**Proteins co-immunoprecipitated with the small heat shock protein Hsp16.2 from Caenorhabditis elegans lysate at 37 °C [1-188 of 377]**

Hsp16.2 is a heat-inducible small heat shock protein (sHsp) of C. elegans. Purified recombinant Hsp16.2 was added to lysate of mixed-stage worms, warmed to 37 °C for 45 minutes, and pulled down with an antiserum raised against the closely related Hsp16.48, which cross-reacts with Hsp16.2. Controls were heat-treated identically but used pre-immune serum and no added sHsp.

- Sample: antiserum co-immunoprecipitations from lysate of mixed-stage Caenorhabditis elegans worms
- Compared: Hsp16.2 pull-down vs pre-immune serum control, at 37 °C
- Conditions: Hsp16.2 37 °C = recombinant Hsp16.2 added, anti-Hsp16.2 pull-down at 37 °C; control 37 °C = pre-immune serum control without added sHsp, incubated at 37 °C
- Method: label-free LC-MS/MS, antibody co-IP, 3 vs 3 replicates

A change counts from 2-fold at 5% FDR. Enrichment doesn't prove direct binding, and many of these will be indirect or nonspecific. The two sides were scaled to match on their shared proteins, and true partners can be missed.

Of 1916 proteins compared, 377 were enriched.

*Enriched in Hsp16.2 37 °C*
gene	description	fold	same direction in
hsp-16.2	Heat shock protein hsp-16.2	61×	3/3
hsp-12.2	Heat shock protein Hsp-12.2	38×	3/3
CELE_T20B3.1	Carn_acyltransf domain-containing protein	36×	3/3
hcf-1	Host cell factor homolog hcf-1	32×	3/3
hsp-17	SHSP domain-containing protein	30×	3/3
CELE_F49E2.5	Nucleolar protein 16	25×	3/3
ketn-1	Kettin homolog	23×	3/3
rbc-1	WD_REPEATS_REGION domain-containing protein	23×	3/3
CELE_K08E3.5	UTP--glucose-1-phosphate uridylyltransferase	21×	3/3
sdpn-1	SynDaPiN (Synaptic dynamin binding protein) homolog	17×	3/3
C05D11.1	Uncharacterized protein C05D11.1	15×	3/3
CELE_T14G8.3	Hypoxia up-regulated protein 1	14×	3/3
gln-3	Glutamine synthetase	13×	3/3
klp-12	Kinesin-like protein klp-12	13×	3/3
CELE_K10C3.5	Tr-type G domain-containing protein	12×	3/3
srp-6	SERPIN domain-containing protein	11×	3/3
emb-5	Suppressor of Ty 6 homolog	11×	3/3
CELE_T05H10.1	USP domain-containing protein	11×	3/3
CELE_R09H10.5	EGF-like domain-containing protein	10×	3/3
npp-21	Nuclear Pore complex Protein	10×	3/3
pkn-1	Protein kinase C	10×	3/3
erp-44.1	Thioredoxin domain-containing protein	10×	3/3
asp-2	Peptidase A1 domain-containing protein	10×	3/3
CELE_R08E3.1	EGF-like domain-containing protein	9.9×	3/3
nmrk-1	Molybdopterin synthase catalytic subunit	9.4×	3/3
unc-15	Paramyosin	9.3×	3/3
imb-1	Importin N-terminal domain-containing protein	9.1×	3/3
mcm-2	DNA replication licensing factor MCM2	9×	3/3
mcm-4	DNA replication licensing factor mcm-4	8.9×	3/3
let-268	Multifunctional procollagen lysine hydroxylase and glycosyltransferase	8.9×	3/3
CELE_F22G12.4	ANK_REP_REGION domain-containing protein	8.6×	3/3
uggt-1	UDP-Glucose Glycoprotein glucosylTransferase	8.5×	3/3
set-18	Histone-lysine N-methyltransferase set-18	8.4×	3/3
spt-16	FACT complex subunit spt-16	7.9×	3/3
pap-1	Poly(A) polymerase	7.7×	3/3
fcp-1	RNA polymerase II subunit A C-terminal domain phosphatase	7.7×	3/3
ima-2	Importin subunit alpha-2	7.6×	3/3
vab-10	GAR domain-containing protein	7.6×	3/3
cyk-3	Ubiquitin carboxyl-terminal hydrolase cyk-3	7.4×	3/3
CELE_Y48G10A.1	S-formylglutathione hydrolase	7×	3/3
ttn-1	Titin homolog	6.8×	3/3
abcf-3	ABC transporter, class F	6.8×	3/3
npp-6	Nuclear Pore complex Protein	6.8×	3/3
mrck-1	Serine/threonine-protein kinase mrck-1	6.7×	3/3
ego-2	BRO1 domain-containing protein	6.6×	3/3
apb-1	AP complex subunit beta	6.5×	3/3
trm-2a	RRM domain-containing protein	6.4×	3/3
dhp-2	Dihydropyrimidinase 2	6.3×	3/3
dnc-1	Dynactin subunit 1	6.3×	3/3
clec-87	C-type lectin domain-containing protein 87	6.2×	3/3
ZK688.5	Uncharacterized protein ZK688.5	6.2×	3/3
rabn-5	FYVE-type domain-containing protein	6.1×	3/3
pfas-1	Probable phosphoribosylformylglycinamidine synthase	6.1×	3/3
ssl-1	Helicase ssl-1	6×	3/3
rme-8	J domain-containing protein	6×	3/3
vwa-8	VWFA domain-containing protein	5.8×	3/3
lpin-1	LNS2 domain-containing protein	5.8×	3/3
asp-3	Aspartic protease 3	5.8×	3/3
sftb-1	SF3b1 domain-containing protein	5.3×	3/3
unc-18	Acetylcholine regulator unc-18	5.3×	3/3
dut-1	dUTP diphosphatase	5.2×	3/3
CELE_M05D6.2	T-complex protein 11-like protein 1	5.2×	3/3
lrp-1	Low-density lipoprotein receptor-related protein	5.2×	3/3
ttll-12	Tubulin--tyrosine ligase-like protein 12	5.2×	3/3
ZK1098.4	Translation initiation factor eIF2B subunit alpha	5.2×	3/3
mtr-4	mRNA transport homolog 4	5.2×	3/3
ogdh-2	Probable 2-oxoadipate dehydrogenase complex component E1 homolog	5.1×	3/3
csn-4	COP9 signalosome complex subunit 4	5.1×	3/3
prmt-9	PRotein arginine MethylTransferase	5×	3/3
mcm-7	DNA replication licensing factor MCM7	4.9×	3/3
cpf-1	WD_REPEATS_REGION domain-containing protein	4.9×	3/3
cdkr-3	CDK5RAP3 protein homolog	4.9×	3/3
CELE_T23G11.7	Vacuolar protein sorting-associated protein VTA1 homolog	4.8×	3/3
F52B11.2	Probable phosphomannomutase	4.8×	3/3
T23G5.2	CRAL-TRIO domain-containing protein T23G5.2	4.8×	3/3
unc-45	TPR_REGION domain-containing protein	4.7×	3/3
hsp-25	SHSP domain-containing protein	4.7×	3/3
npp-13	Nuclear pore protein	4.6×	3/3
CELE_F31D4.2	Sugar phosphate phosphatase	4.6×	3/3
ttx-7	Inositol monophosphatase ttx-7	4.5×	3/3
xpo-1	Importin N-terminal domain-containing protein	4.5×	3/3
ubr-5	UBR E3 ubiquitin ligase homolog	4.4×	3/3
isp-1	Cytochrome b-c1 complex subunit Rieske, mitochondrial	4.4×	3/3
CELE_Y39G8B.1	Aldo_ket_red domain-containing protein	4.4×	3/3
CELE_Y38F2AR.12	Hydantoinase_B domain-containing protein	4.4×	3/3
dys-1	Dystrophin-1	4.3×	3/3
bicd-1	Protein bicaudal D homolog	4.3×	3/3
C28H8.3	Uncharacterized helicase C28H8.3	4.3×	3/3
C45G9.5	Uncharacterized protein C45G9.5	4.3×	3/3
tag-335	Mannose-1-phosphate guanylyltransferase catalytic subunit beta	4.3×	3/3
aipl-1	WD_REPEATS_REGION domain-containing protein	4.3×	3/3
ztf-4	RRM domain-containing protein	4.2×	3/3
aldo-1	Fructose-bisphosphate aldolase 1	4.2×	3/3
CELE_D2045.2	Proteasome component Ecm29 N-terminal domain-containing protein	4.2×	3/3

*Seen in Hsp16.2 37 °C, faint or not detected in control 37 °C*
gene	protein name	replicates detected
pycr-1	Pyrroline-5-carboxylate reductase	3/3
C01B4.6	Aldose 1-epimerase	3/3
CELE_T16G1.7	CHK domain-containing protein	3/3
cpna-2	Copine family protein 2	3/3
K07C11.7	UPF0046 protein K07C11.7	3/3
sir-2.1	NAD-dependent protein deacetylase sir-2.1	3/3
fntb-1	Protein farnesyltransferase subunit beta	3/3
K02C4.3	Probable ubiquitin carboxyl-terminal hydrolase K02C4.3	3/3
dyci-1	WD_REPEATS_REGION domain-containing protein	3/3
mcm-6	DNA replication licensing factor mcm-6	3/3
gyg-2	GlYcoGenin like	3/3
CELE_K09E2.3	DUF1513 domain-containing protein	3/3
hsp-12.1	SHSP domain-containing protein	3/3
let-70	Ubiquitin-conjugating enzyme E2 2	3/3
dohh-1	Deoxyhypusine hydroxylase	3/3
npp-14	Nuclear pore complex protein 14	3/3
hda-1	Histone deacetylase 1	3/3
CELE_F45F2.9	5-deoxynucleotidase HDDC2	3/3
CELE_Y54E5A.5	Polysaccharide biosynthesis domain-containing protein	3/3
smk-1	SMK-1 domain-containing protein	3/3
chp-1	Cysteine and histidine-rich domain-containing protein 1	3/3
gst-28	Glutathione S-Transferase	3/3
CELE_F21C10.10	3-hydroxyacyl-CoA dehydrogenase NAD binding domain-containing protein	3/3
hxk-3	Phosphotransferase	3/3
dve-1	Homeobox protein dve-1	3/3
CELE_F11D5.1	Expressed conserved protein	3/3
cbn-1	Calcium BiNding protein homolog	3/3
C05C8.7	Mannose-6-phosphate isomerase	3/3
pnk-4	4-phosphopantetheine phosphatase	3/3
cls-2	Protein CLASP-2	3/3
exos-1	Exosome complex component CSL4 homolog	3/3
moma-1	MICOS complex subunit MIC27	3/3
rgr-1	Mediator of RNA polymerase II transcription subunit 14	3/3
ndus-8	Probable NADH dehydrogenase [ubiquinone] iron-sulfur protein 8, mitochondrial	3/3
CELE_Y23H5B.5	U3 small nucleolar RNA-associated protein 15 homolog	3/3
ZK1127.4	Protein BCCIP homolog	3/3
CELE_F02H6.2	DUF4200 domain-containing protein	3/3
pah-1	Phenylalanine-4-hydroxylase	3/3
rbg-1	Rab3 GTPase-activating protein catalytic subunit	3/3
C34B2.8	Complex I-B16.6	3/3
F46B6.12	UPF0587 protein F46B6.12	3/3
eif-3.j	Eukaryotic Initiation Factor	3/3
C04G6.4	Protein TIC	3/3
dcr-1	Endoribonuclease dcr-1	3/3
ubr-1	E3 ubiquitin-protein ligase ubr-1	3/3
CELE_F26F4.12	ANK_REP_REGION domain-containing protein	3/3
sdha-2	Succinate dehydrogenase [ubiquinone] flavoprotein subunit, mitochondrial	3/3
acs-1	Fatty Acid CoA Synthetase family	3/3
wah-1	Worm AIF (Apoptosis inducing factor) Homolog	3/3
ufd-3	Ubiquitin fusion degradation protein 3 homolog	3/3
CELE_F55D12.2	CRAL-TRIO domain-containing protein	3/3
grd-3	Ground-like domain-containing protein	3/3
ndx-9	NAD-capped RNA hydrolase ndx-9	3/3
lin-35	Retinoblastoma-like protein homolog lin-35	3/3
hpo-11	Protein kinase domain-containing protein	3/3
hcp-1	HoloCentric chromosome binding Protein	3/3
app-1	Xaa-Pro aminopeptidase app-1	3/3
nep-17	NEPrilysin metallopeptidase family	3/3
ttc-37	TeTratriCopeptide repeat domain protein related	3/3
suf-1	Suppressor of forked homolog	3/3
CELE_Y7A5A.1	Delta(24)-sterol reductase	3/3
trpp-6	TRansport Protein Particle	3/3
C34C12.8	GrpE protein homolog, mitochondrial	3/3
herc-1	HECT domain-containing protein	3/3
npp-7	Nuclear Pore complex Protein	3/3
elpc-1	Elongator complex protein 1	3/3
CELE_F40G9.17	ANK_REP_REGION domain-containing protein	3/3
CELE_H11E01.3	Serine-rich adhesin for platelets	3/3
glh-2	ATP-dependent RNA helicase glh-2	3/3
C01G5.5	Aldo_ket_red domain-containing protein	3/3
daf-25	Dauer abnormal formation protein 25	3/3
cdk-1	Cyclin-dependent kinase 1	3/3
ipmk-1	Kinase	3/3
hcp-6	Condensin-2 complex subunit hcp-6	3/3
F37H8.5	GILT-like protein F37H8.5	3/3
ekl-1	Tudor domain-containing protein	3/3
pis-1	PIS (Pax-2, IA-1/6, Smad-2 interacting protein) homolog	3/3
bigr-1	HAD family phosphatase	3/3
hxk-2	Phosphotransferase	3/3
haly-1	Histidine ammonia-lyase	3/3
xrn-1	5-3 exoribonuclease 1	3/3
zwl-1	Protein zwilch homolog	3/3
panl-2	PolyA-specific ribonuclease subunit panl-2	3/3
aakg-2	AMP-Activated protein Kinase Gamma subunit	3/3
cwf-19L1	CWF19-like protein 1 homolog	3/3
CELE_F10E7.11	ELM2 domain-containing protein	3/3
CELE_Y53G8B.1	Maleylacetoacetate isomerase	3/3
pus-1	PseudoU_synth_1 domain-containing protein	3/3
gst-4	Glutathione S-transferase 4	3/3
evl-14	Cnd1 domain-containing protein	3/3
gpx-7	Glutathione peroxidase	3/3
CELE_F49C12.9	UBA domain-containing protein	3/3
gst-24	Glutathione S-Transferase	3/3
gpb-2	Guanine nucleotide-binding protein subunit beta-2	3/3

Other sHsps are enriched alongside the bait, including Hsp-12.2, Hsp-17 and Hsp-12.1, as are the large muscle proteins kettin and paramyosin. Nuclear proteins recur among the enriched set, such as HCF-1, MCM subunits and nuclear pore proteins, and many of these are also captured by other worm sHsps after warming to 37 °C. Because the antiserum was raised against Hsp16.48, related endogenous Hsp16 proteins may also have been pulled down directly.